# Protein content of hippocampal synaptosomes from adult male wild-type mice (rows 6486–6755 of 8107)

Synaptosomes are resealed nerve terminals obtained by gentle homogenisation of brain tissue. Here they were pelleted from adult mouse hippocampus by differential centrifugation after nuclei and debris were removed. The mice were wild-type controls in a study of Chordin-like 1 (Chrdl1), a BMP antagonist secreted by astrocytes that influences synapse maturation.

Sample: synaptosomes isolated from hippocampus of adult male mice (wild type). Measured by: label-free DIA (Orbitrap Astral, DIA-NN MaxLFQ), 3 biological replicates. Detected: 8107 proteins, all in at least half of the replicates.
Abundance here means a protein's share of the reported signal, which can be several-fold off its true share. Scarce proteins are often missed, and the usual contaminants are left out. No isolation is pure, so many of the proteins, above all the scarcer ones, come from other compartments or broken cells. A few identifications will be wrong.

{"Gene": "Susd5", "Share (ppm)": 1.3, "Annotated in": ""}
{"Gene": "Tab3", "Share (ppm)": 1.3, "Annotated in": ""}
{"Gene": "Htr2a", "Share (ppm)": 1.3, "Annotated in": "cell membrane and cell projection"}
{"Gene": "Rlig1", "Share (ppm)": 1.3, "Annotated in": ""}
{"Gene": "Cbln2", "Share (ppm)": 1.3, "Annotated in": "secreted"}
{"Gene": "H2-K1", "Share (ppm)": 1.3, "Annotated in": ""}
{"Gene": "Glra2", "Share (ppm)": 1.3, "Annotated in": "postsynaptic cell membrane and synapse"}
{"Gene": "Echdc3", "Share (ppm)": 1.3, "Annotated in": "mitochondrion"}
{"Gene": "Ssh3", "Share (ppm)": 1.3, "Annotated in": "cytoplasm and cytoskeleton"}
{"Gene": "Ilrun", "Share (ppm)": 1.3, "Annotated in": "cytoplasm and nucleus"}
{"Gene": "Tmem161b", "Share (ppm)": 1.3, "Annotated in": "cell membrane"}
{"Gene": "Tp53bp1", "Share (ppm)": 1.3, "Annotated in": "nucleus and chromosome"}
{"Gene": "Slc35a1", "Share (ppm)": 1.3, "Annotated in": "Golgi"}
{"Gene": "Mtrf1", "Share (ppm)": 1.3, "Annotated in": "mitochondrion"}
{"Gene": "Magee2", "Share (ppm)": 1.3, "Annotated in": ""}
{"Gene": "Mpped2", "Share (ppm)": 1.3, "Annotated in": ""}
{"Gene": "Ptpro", "Share (ppm)": 1.3, "Annotated in": "membrane"}
{"Gene": "Pdcd2", "Share (ppm)": 1.3, "Annotated in": "nucleus"}
{"Gene": "Mta3", "Share (ppm)": 1.3, "Annotated in": "nucleus and cytoplasm"}
{"Gene": "Aurkc", "Share (ppm)": 1.3, "Annotated in": "nucleus and chromosome"}
{"Gene": "Cmss1", "Share (ppm)": 1.3, "Annotated in": ""}
{"Gene": "Lrch2", "Share (ppm)": 1.3, "Annotated in": ""}
{"Gene": "Pomgnt1", "Share (ppm)": 1.3, "Annotated in": "Golgi"}
{"Gene": "Polr1c", "Share (ppm)": 1.3, "Annotated in": "nucleus and cytoplasm"}
{"Gene": "Mtcl2", "Share (ppm)": 1.3, "Annotated in": "secreted and cytoplasm"}
{"Gene": "Cd55", "Share (ppm)": 1.2, "Annotated in": "cell membrane"}
{"Gene": "Moxd1", "Share (ppm)": 1.2, "Annotated in": "endoplasmic reticulum"}
{"Gene": "Ctu1", "Share (ppm)": 1.2, "Annotated in": "cytoplasm"}
{"Gene": "Acin1", "Share (ppm)": 1.2, "Annotated in": "nucleus and nucleoplasm"}
{"Gene": "Trip4", "Share (ppm)": 1.2, "Annotated in": "nucleus and cytoplasm"}
{"Gene": "Rps6ka4", "Share (ppm)": 1.2, "Annotated in": "nucleus"}
{"Gene": "Wdr73", "Share (ppm)": 1.2, "Annotated in": "cytoplasm and cytoskeleton"}
{"Gene": "Ucp3", "Share (ppm)": 1.2, "Annotated in": "mitochondrion"}
{"Gene": "Dnajc18", "Share (ppm)": 1.2, "Annotated in": "endoplasmic reticulum"}
{"Gene": "Slc2a8", "Share (ppm)": 1.2, "Annotated in": "cell membrane and cytoplasmic vesicle membrane"}
{"Gene": "Syt14", "Share (ppm)": 1.2, "Annotated in": "membrane"}
{"Gene": "Tmem38b", "Share (ppm)": 1.2, "Annotated in": "endoplasmic reticulum"}
{"Gene": "Nat10", "Share (ppm)": 1.2, "Annotated in": "nucleus and nucleolus"}
{"Gene": "Lrrk2", "Share (ppm)": 1.2, "Annotated in": "cytoplasmic vesicle and perikaryon"}
{"Gene": "Tmem144", "Share (ppm)": 1.2, "Annotated in": "membrane"}
{"Gene": "Stard3", "Share (ppm)": 1.2, "Annotated in": "late endosome membrane"}
{"Gene": "Pnpla7", "Share (ppm)": 1.2, "Annotated in": "endoplasmic reticulum and lipid droplet"}
{"Gene": "Mapk8ip2", "Share (ppm)": 1.2, "Annotated in": "cytoplasm"}
{"Gene": "Phospho2", "Share (ppm)": 1.2, "Annotated in": ""}
{"Gene": "Cant1", "Share (ppm)": 1.2, "Annotated in": "endoplasmic reticulum and Golgi"}
{"Gene": "Cnot4", "Share (ppm)": 1.2, "Annotated in": "cytoplasm and nucleus"}
{"Gene": "Tnfaip8l2", "Share (ppm)": 1.2, "Annotated in": "cytoplasm and nucleus"}
{"Gene": "Zkscan16", "Share (ppm)": 1.2, "Annotated in": ""}
{"Gene": "Dusp19", "Share (ppm)": 1.2, "Annotated in": ""}
{"Gene": "Capg", "Share (ppm)": 1.2, "Annotated in": "nucleus and cytoplasm"}
{"Gene": "Nfx1", "Share (ppm)": 1.2, "Annotated in": "nucleus"}
{"Gene": "Pak6", "Share (ppm)": 1.2, "Annotated in": "cytoplasm and nucleus"}
{"Gene": "Zap70", "Share (ppm)": 1.2, "Annotated in": "cytoplasm and cell membrane"}
{"Gene": "Xkr7", "Share (ppm)": 1.2, "Annotated in": "cell membrane"}
{"Gene": "Rpusd4", "Share (ppm)": 1.2, "Annotated in": "mitochondrion and nucleus"}
{"Gene": "Extl3", "Share (ppm)": 1.2, "Annotated in": "endoplasmic reticulum and Golgi"}
{"Gene": "Frzb", "Share (ppm)": 1.2, "Annotated in": "secreted"}
{"Gene": "Qsox1", "Share (ppm)": 1.2, "Annotated in": "Golgi and secreted"}
{"Gene": "Zftraf1", "Share (ppm)": 1.2, "Annotated in": "cytoplasm and perinuclear region"}
{"Gene": "B3galnt1", "Share (ppm)": 1.2, "Annotated in": "Golgi"}
{"Gene": "Cul7", "Share (ppm)": 1.2, "Annotated in": "cytoplasm and cytoskeleton"}
{"Gene": "Cox18", "Share (ppm)": 1.2, "Annotated in": "mitochondrion"}
{"Gene": "Samd8", "Share (ppm)": 1.2, "Annotated in": "endoplasmic reticulum"}
{"Gene": "Cav1", "Share (ppm)": 1.2, "Annotated in": "Golgi and cell membrane"}
{"Gene": "Aph1a", "Share (ppm)": 1.2, "Annotated in": "endoplasmic reticulum and Golgi"}
{"Gene": "Eif4enif1", "Share (ppm)": 1.2, "Annotated in": "cytoplasm and nucleus"}
{"Gene": "Trim36", "Share (ppm)": 1.2, "Annotated in": "cytoplasm and cytoplasmic vesicle"}
{"Gene": "Armcx4", "Share (ppm)": 1.2, "Annotated in": ""}
{"Gene": "Borcs7", "Share (ppm)": 1.2, "Annotated in": "lysosome"}
{"Gene": "Amz2", "Share (ppm)": 1.2, "Annotated in": ""}
{"Gene": "Mthfsd", "Share (ppm)": 1.2, "Annotated in": ""}
{"Gene": "Anxa1", "Share (ppm)": 1.2, "Annotated in": "nucleus and cytoplasm"}
{"Gene": "Gskip", "Share (ppm)": 1.2, "Annotated in": "cytoplasm and nucleus"}
{"Gene": "Hectd2", "Share (ppm)": 1.2, "Annotated in": ""}
{"Gene": "Rab37", "Share (ppm)": 1.2, "Annotated in": "cytoplasmic vesicle and cell projection"}
{"Gene": "Nup37", "Share (ppm)": 1.2, "Annotated in": "chromosome and centromere"}
{"Gene": "Cdk19", "Share (ppm)": 1.2, "Annotated in": "cytoplasm and perinuclear region"}
{"Gene": "Secisbp2l", "Share (ppm)": 1.2, "Annotated in": ""}
{"Gene": "Tspan5", "Share (ppm)": 1.2, "Annotated in": "cell membrane"}
{"Gene": "Gtpbp10", "Share (ppm)": 1.2, "Annotated in": "nucleus and nucleolus"}
{"Gene": "Gtf3c1", "Share (ppm)": 1.2, "Annotated in": "nucleus"}
{"Gene": "Ints3", "Share (ppm)": 1.2, "Annotated in": "nucleus and cytoplasm"}
{"Gene": "Pigg", "Share (ppm)": 1.2, "Annotated in": ""}
{"Gene": "Ccdc97", "Share (ppm)": 1.2, "Annotated in": "nucleus"}
{"Gene": "Arnt2", "Share (ppm)": 1.2, "Annotated in": "nucleus"}
{"Gene": "Hexim1", "Share (ppm)": 1.2, "Annotated in": "nucleus and cytoplasm"}
{"Gene": "Ero1b", "Share (ppm)": 1.2, "Annotated in": "endoplasmic reticulum"}
{"Gene": "Zc3hc1", "Share (ppm)": 1.2, "Annotated in": "nucleus"}
{"Gene": "Znf598", "Share (ppm)": 1.2, "Annotated in": "cytoplasm and cytosol"}
{"Gene": "Ppcdc", "Share (ppm)": 1.2, "Annotated in": ""}
{"Gene": "Cdadc1", "Share (ppm)": 1.2, "Annotated in": "cytoplasm and nucleus"}
{"Gene": "Sipa1", "Share (ppm)": 1.2, "Annotated in": "nucleus and cytoplasm"}
{"Gene": "Nek6", "Share (ppm)": 1.2, "Annotated in": "cytoplasm and nucleus"}
{"Gene": "Neurl1", "Share (ppm)": 1.2, "Annotated in": "cytoplasm and perinuclear region"}
{"Gene": "Pfkfb4", "Share (ppm)": 1.2, "Annotated in": ""}
{"Gene": "Hirip3", "Share (ppm)": 1.2, "Annotated in": "nucleus"}
{"Gene": "Ppt2", "Share (ppm)": 1.2, "Annotated in": "lysosome"}
{"Gene": "Dnajc28", "Share (ppm)": 1.2, "Annotated in": ""}
{"Gene": "Lancl3", "Share (ppm)": 1.2, "Annotated in": ""}
{"Gene": "Upp1", "Share (ppm)": 1.2, "Annotated in": ""}
{"Gene": "Bbs7", "Share (ppm)": 1.2, "Annotated in": "cell projection and cilium membrane"}
{"Gene": "Fat4", "Share (ppm)": 1.2, "Annotated in": "membrane"}
{"Gene": "Ccdc32", "Share (ppm)": 1.2, "Annotated in": "membrane and coated pit"}
{"Gene": "Sike1", "Share (ppm)": 1.2, "Annotated in": "cytoplasm"}
{"Gene": "Srebf2", "Share (ppm)": 1.2, "Annotated in": "endoplasmic reticulum and Golgi"}
{"Gene": "Pld4", "Share (ppm)": 1.2, "Annotated in": "endoplasmic reticulum and Golgi"}
{"Gene": "Glyr1", "Share (ppm)": 1.2, "Annotated in": "nucleus and chromosome"}
{"Gene": "Abhd13", "Share (ppm)": 1.2, "Annotated in": "membrane"}
{"Gene": "Ecd", "Share (ppm)": 1.2, "Annotated in": "cytoplasm and nucleus"}
{"Gene": "Pex12", "Share (ppm)": 1.2, "Annotated in": "peroxisome"}
{"Gene": "Dipk1b", "Share (ppm)": 1.1, "Annotated in": "endoplasmic reticulum"}
{"Gene": "Akap8l", "Share (ppm)": 1.1, "Annotated in": "nucleus and pml body"}
{"Gene": "Tmem242", "Share (ppm)": 1.1, "Annotated in": "mitochondrion"}
{"Gene": "Ctnnbl1", "Share (ppm)": 1.1, "Annotated in": "nucleus"}
{"Gene": "Ctc1", "Share (ppm)": 1.1, "Annotated in": "nucleus and chromosome"}
{"Gene": "Nkrf", "Share (ppm)": 1.1, "Annotated in": "nucleus and nucleolus"}
{"Gene": "Slc38a7", "Share (ppm)": 1.1, "Annotated in": "lysosome and cell projection"}
{"Gene": "Vps54", "Share (ppm)": 1.1, "Annotated in": "Golgi and membrane"}
{"Gene": "Tmlhe", "Share (ppm)": 1.1, "Annotated in": "mitochondrion"}
{"Gene": "Pacc1", "Share (ppm)": 1.1, "Annotated in": "cell membrane"}
{"Gene": "Igdcc4", "Share (ppm)": 1.1, "Annotated in": "cell membrane"}
{"Gene": "Lmln", "Share (ppm)": 1.1, "Annotated in": "cytoplasm and lipid droplet"}
{"Gene": "Rhobtb2", "Share (ppm)": 1.1, "Annotated in": ""}
{"Gene": "Pcdhb14", "Share (ppm)": 1.1, "Annotated in": "cell membrane"}
{"Gene": "Smarcal1", "Share (ppm)": 1.1, "Annotated in": "nucleus"}
{"Gene": "Bbs5", "Share (ppm)": 1.1, "Annotated in": "cell projection and cilium membrane"}
{"Gene": "Hpf1", "Share (ppm)": 1.1, "Annotated in": "chromosome and nucleus"}
{"Gene": "Arel1", "Share (ppm)": 1.1, "Annotated in": ""}
{"Gene": "Nhsl1", "Share (ppm)": 1.1, "Annotated in": ""}
{"Gene": "Creg2", "Share (ppm)": 1.1, "Annotated in": "secreted"}
{"Gene": "Irf2bp2", "Share (ppm)": 1.1, "Annotated in": "cytoplasm and nucleus"}
{"Gene": "Aldh1a2", "Share (ppm)": 1.1, "Annotated in": "cytoplasm"}
{"Gene": "Ecel1", "Share (ppm)": 1.1, "Annotated in": "membrane"}
{"Gene": "Kcnh2", "Share (ppm)": 1.1, "Annotated in": "cell membrane"}
{"Gene": "Gga2", "Share (ppm)": 1.1, "Annotated in": "Golgi and endosome membrane"}
{"Gene": "Pcmtd2", "Share (ppm)": 1.1, "Annotated in": "cytoplasm"}
{"Gene": "Smarce1", "Share (ppm)": 1.1, "Annotated in": "nucleus"}
{"Gene": "Acvr2a", "Share (ppm)": 1.1, "Annotated in": "cell membrane"}
{"Gene": "Trpc4ap", "Share (ppm)": 1.1, "Annotated in": "cytoplasm and perinuclear region"}
{"Gene": "Sstr3", "Share (ppm)": 1.1, "Annotated in": "cell membrane"}
{"Gene": "Ash2l", "Share (ppm)": 1.1, "Annotated in": "nucleus"}
{"Gene": "Mocs1", "Share (ppm)": 1.1, "Annotated in": ""}
{"Gene": "Cfap410", "Share (ppm)": 1.1, "Annotated in": "cell projection and cilium"}
{"Gene": "Rbm42", "Share (ppm)": 1.1, "Annotated in": "nucleus and cytoplasm"}
{"Gene": "Fbxo31", "Share (ppm)": 1.1, "Annotated in": "cytoplasm and cytoskeleton"}
{"Gene": "Pus7", "Share (ppm)": 1.1, "Annotated in": "nucleus"}
{"Gene": "Dusp12", "Share (ppm)": 1.1, "Annotated in": "nucleus and cytoplasm"}
{"Gene": "Rsrc2", "Share (ppm)": 1.1, "Annotated in": ""}
{"Gene": "Igfbp5", "Share (ppm)": 1.1, "Annotated in": "secreted and cytoplasm"}
{"Gene": "Wdr4", "Share (ppm)": 1.1, "Annotated in": "nucleus and chromosome"}
{"Gene": "Kbtbd4", "Share (ppm)": 1.1, "Annotated in": ""}
{"Gene": "Pctp", "Share (ppm)": 1.1, "Annotated in": "cytoplasm"}
{"Gene": "Lrp11", "Share (ppm)": 1.1, "Annotated in": "membrane"}
{"Gene": "Cox11", "Share (ppm)": 1.1, "Annotated in": "mitochondrion"}
{"Gene": "Tmem259", "Share (ppm)": 1.1, "Annotated in": "endoplasmic reticulum"}
{"Gene": "Fbxo4", "Share (ppm)": 1.1, "Annotated in": "cytoplasm"}
{"Gene": "Sytl2", "Share (ppm)": 1.1, "Annotated in": "melanosome membrane and cell membrane"}
{"Gene": "Tmem69", "Share (ppm)": 1.1, "Annotated in": "membrane"}
{"Gene": "Peli1", "Share (ppm)": 1.1, "Annotated in": "chromosome"}
{"Gene": "Aldh16a1", "Share (ppm)": 1.1, "Annotated in": ""}
{"Gene": "Mrpl42", "Share (ppm)": 1.1, "Annotated in": "mitochondrion"}
{"Gene": "Dph6", "Share (ppm)": 1.1, "Annotated in": ""}
{"Gene": "Parn", "Share (ppm)": 1.1, "Annotated in": "nucleus and cytoplasm"}
{"Gene": "Larp7", "Share (ppm)": 1.1, "Annotated in": "nucleus and nucleoplasm"}
{"Gene": "Vav3", "Share (ppm)": 1.1, "Annotated in": ""}
{"Gene": "Pcbp4", "Share (ppm)": 1.1, "Annotated in": "cytoplasm"}
{"Gene": "Rnf181", "Share (ppm)": 1.1, "Annotated in": ""}
{"Gene": "Fam117b", "Share (ppm)": 1.1, "Annotated in": ""}
{"Gene": "Spats2l", "Share (ppm)": 1.1, "Annotated in": "cytoplasm and nucleus"}
{"Gene": "Tspan33", "Share (ppm)": 1.1, "Annotated in": "cell membrane and cell junction"}
{"Gene": "Msh2", "Share (ppm)": 1.1, "Annotated in": "nucleus and chromosome"}
{"Gene": "Dohh", "Share (ppm)": 1.1, "Annotated in": ""}
{"Gene": "Ust", "Share (ppm)": 1.1, "Annotated in": "Golgi"}
{"Gene": "Slc36a4", "Share (ppm)": 1.1, "Annotated in": "lysosome"}
{"Gene": "Zdhhc9", "Share (ppm)": 1.1, "Annotated in": "endoplasmic reticulum and Golgi"}
{"Gene": "Rabl2", "Share (ppm)": 1.1, "Annotated in": ""}
{"Gene": "Magee1", "Share (ppm)": 1.1, "Annotated in": "cytoplasm and perinuclear region"}
{"Gene": "Tlk2", "Share (ppm)": 1.1, "Annotated in": "nucleus and nucleoplasm"}
{"Gene": "Wls", "Share (ppm)": 1.1, "Annotated in": "Golgi and cytoplasmic vesicle membrane"}
{"Gene": "Ric8b", "Share (ppm)": 1.1, "Annotated in": "cytoplasm and cell cortex"}
{"Gene": "Itih1", "Share (ppm)": 1.1, "Annotated in": "secreted"}
{"Gene": "Samd4a", "Share (ppm)": 1.1, "Annotated in": "cytoplasm and cell projection"}
{"Gene": "Trp53bp1", "Share (ppm)": 1.1, "Annotated in": ""}
{"Gene": "Txnl4b", "Share (ppm)": 1.1, "Annotated in": "nucleus"}
{"Gene": "Akap6", "Share (ppm)": 1.1, "Annotated in": ""}
{"Gene": "Ift140", "Share (ppm)": 1.1, "Annotated in": "cytoplasm and cytoskeleton"}
{"Gene": "Adra1a", "Share (ppm)": 1.1, "Annotated in": "nucleus and cell membrane"}
{"Gene": "Zdhhc2", "Share (ppm)": 1, "Annotated in": "postsynaptic density and postsynaptic recycling endosome membrane"}
{"Gene": "Rwdd4", "Share (ppm)": 1, "Annotated in": ""}
{"Gene": "Usp38", "Share (ppm)": 1, "Annotated in": "cytoplasm and nucleus"}
{"Gene": "Fbxw2", "Share (ppm)": 1, "Annotated in": ""}
{"Gene": "Ciao3", "Share (ppm)": 1, "Annotated in": ""}
{"Gene": "Gemin6", "Share (ppm)": 1, "Annotated in": "nucleus and nucleoplasm"}
{"Gene": "Tmod3", "Share (ppm)": 1, "Annotated in": "cytoplasm and cytoskeleton"}
{"Gene": "Was", "Share (ppm)": 1, "Annotated in": "cytoplasm and cytoskeleton"}
{"Gene": "Commd6", "Share (ppm)": 1, "Annotated in": "nucleus and cytoplasm"}
{"Gene": "Bysl", "Share (ppm)": 1, "Annotated in": "cytoplasm and nucleus"}
{"Gene": "Fam219a", "Share (ppm)": 1, "Annotated in": ""}
{"Gene": "Tm2d2", "Share (ppm)": 1, "Annotated in": "membrane"}
{"Gene": "Srek1", "Share (ppm)": 1, "Annotated in": "nucleus"}
{"Gene": "Zfyve21", "Share (ppm)": 1, "Annotated in": "cell junction and focal adhesion"}
{"Gene": "Ift57", "Share (ppm)": 1, "Annotated in": "cell projection and cilium"}
{"Gene": "Lrch1", "Share (ppm)": 1, "Annotated in": "cytoplasm"}
{"Gene": "Pcnx3", "Share (ppm)": 1, "Annotated in": "membrane"}
{"Gene": "St7", "Share (ppm)": 1, "Annotated in": "membrane"}
{"Gene": "Evi5", "Share (ppm)": 1, "Annotated in": "nucleus and cytoplasm"}
{"Gene": "Snw1", "Share (ppm)": 1, "Annotated in": "nucleus"}
{"Gene": "Kng1", "Share (ppm)": 1, "Annotated in": "secreted and extracellular space"}
{"Gene": "Megf10", "Share (ppm)": 1, "Annotated in": "cell membrane and cell projection"}
{"Gene": "Heatr3", "Share (ppm)": 1, "Annotated in": ""}
{"Gene": "Il34", "Share (ppm)": 1, "Annotated in": "secreted"}
{"Gene": "Syt10", "Share (ppm)": 1, "Annotated in": "cytoplasmic vesicle and secretory vesicle membrane"}
{"Gene": "Kiaa0319", "Share (ppm)": 1, "Annotated in": "cell membrane and early endosome membrane"}
{"Gene": "Abca8b", "Share (ppm)": 1, "Annotated in": "cell membrane and basolateral cell membrane"}
{"Gene": "Gsta2", "Share (ppm)": 1, "Annotated in": ""}
{"Gene": "Gnptg", "Share (ppm)": 1, "Annotated in": "secreted and Golgi"}
{"Gene": "Mtmr14", "Share (ppm)": 1, "Annotated in": "cytoplasm"}
{"Gene": "Nudt13", "Share (ppm)": 1, "Annotated in": "mitochondrion"}
{"Gene": "Tubgcp5", "Share (ppm)": 1, "Annotated in": "cytoplasm and cytoskeleton"}
{"Gene": "Spryd3", "Share (ppm)": 1, "Annotated in": ""}
{"Gene": "Ift46", "Share (ppm)": 1, "Annotated in": "cytoplasm and cytoskeleton"}
{"Gene": "Sgsm3", "Share (ppm)": 1, "Annotated in": "cytoplasm"}
{"Gene": "Emc6", "Share (ppm)": 1, "Annotated in": "endoplasmic reticulum"}
{"Gene": "Dnmt1", "Share (ppm)": 1, "Annotated in": "nucleus and cytoplasm"}
{"Gene": "Fam107a", "Share (ppm)": 1, "Annotated in": "nucleus and cytoplasm"}
{"Gene": "Tbc1d9", "Share (ppm)": 1, "Annotated in": ""}
{"Gene": "Rnf185", "Share (ppm)": 1, "Annotated in": "mitochondrion and endoplasmic reticulum"}
{"Gene": "Slc15a4", "Share (ppm)": 1, "Annotated in": "lysosome and endosome membrane"}
{"Gene": "Spag1", "Share (ppm)": 1, "Annotated in": "cytoplasm and dynein axonemal particle"}
{"Gene": "Rfx3", "Share (ppm)": 1, "Annotated in": "nucleus"}
{"Gene": "Zmiz2", "Share (ppm)": 1, "Annotated in": "nucleus"}
{"Gene": "Hmg20a", "Share (ppm)": 1, "Annotated in": "nucleus"}
{"Gene": "Rusc1", "Share (ppm)": 1, "Annotated in": "cytoplasm and nucleus"}
{"Gene": "Ndor1", "Share (ppm)": 1, "Annotated in": "cytoplasm and perinuclear region"}
{"Gene": "Slc13a4", "Share (ppm)": 1, "Annotated in": ""}
{"Gene": "Bicd1", "Share (ppm)": 0.99, "Annotated in": "Golgi"}
{"Gene": "Sart1", "Share (ppm)": 0.99, "Annotated in": "nucleus"}
{"Gene": "Ptcd1", "Share (ppm)": 0.99, "Annotated in": "mitochondrion"}
{"Gene": "Map3k20", "Share (ppm)": 0.99, "Annotated in": "cytoplasm and nucleus"}
{"Gene": "S100a10", "Share (ppm)": 0.99, "Annotated in": ""}
{"Gene": "Dok5", "Share (ppm)": 0.99, "Annotated in": ""}
{"Gene": "Lrrc58", "Share (ppm)": 0.99, "Annotated in": ""}
{"Gene": "Zc3h4", "Share (ppm)": 0.98, "Annotated in": "chromosome"}
{"Gene": "Rbfa", "Share (ppm)": 0.98, "Annotated in": "mitochondrion"}
{"Gene": "Kct2", "Share (ppm)": 0.98, "Annotated in": "membrane"}
{"Gene": "Cry2", "Share (ppm)": 0.98, "Annotated in": "cytoplasm and nucleus"}
{"Gene": "Sec22a", "Share (ppm)": 0.98, "Annotated in": "endoplasmic reticulum"}
{"Gene": "Gm28042", "Share (ppm)": 0.98, "Annotated in": ""}
{"Gene": "Ralgapa2", "Share (ppm)": 0.97, "Annotated in": "cytoplasm"}
{"Gene": "Apbb3", "Share (ppm)": 0.97, "Annotated in": "cytoplasm and nucleus"}
{"Gene": "Tmem267", "Share (ppm)": 0.97, "Annotated in": "membrane"}
{"Gene": "Tro", "Share (ppm)": 0.97, "Annotated in": ""}
{"Gene": "Plod3", "Share (ppm)": 0.97, "Annotated in": "rough endoplasmic reticulum and endoplasmic reticulum"}
{"Gene": "Dhx32", "Share (ppm)": 0.97, "Annotated in": "nucleus and mitochondrion"}
{"Gene": "Gtf2h1", "Share (ppm)": 0.96, "Annotated in": "nucleus"}
{"Gene": "Zdhhc20", "Share (ppm)": 0.96, "Annotated in": "Golgi and cell membrane"}
{"Gene": "Rapgef3", "Share (ppm)": 0.96, "Annotated in": "cytoplasm and membrane"}
{"Gene": "Ndst1", "Share (ppm)": 0.96, "Annotated in": "Golgi"}
{"Gene": "Tcf4", "Share (ppm)": 0.96, "Annotated in": "nucleus"}
{"Gene": "Smug1", "Share (ppm)": 0.96, "Annotated in": "nucleus"}
{"Gene": "Lratd2", "Share (ppm)": 0.96, "Annotated in": ""}
{"Gene": "Prkd1", "Share (ppm)": 0.95, "Annotated in": "cytoplasm and cell membrane"}
{"Gene": "Nr3c2", "Share (ppm)": 0.95, "Annotated in": "cytoplasm and nucleus"}
{"Gene": "Abcd1", "Share (ppm)": 0.95, "Annotated in": "peroxisome and mitochondrion"}
{"Gene": "Nacc1", "Share (ppm)": 0.95, "Annotated in": "nucleus and cytoplasm"}
{"Gene": "Herpud2", "Share (ppm)": 0.95, "Annotated in": "membrane"}
{"Gene": "Malsu1", "Share (ppm)": 0.95, "Annotated in": "mitochondrion"}
{"Gene": "Amn1", "Share (ppm)": 0.95, "Annotated in": ""}
{"Gene": "Tor1aip2", "Share (ppm)": 0.95, "Annotated in": ""}
{"Gene": "Tyw3", "Share (ppm)": 0.95, "Annotated in": ""}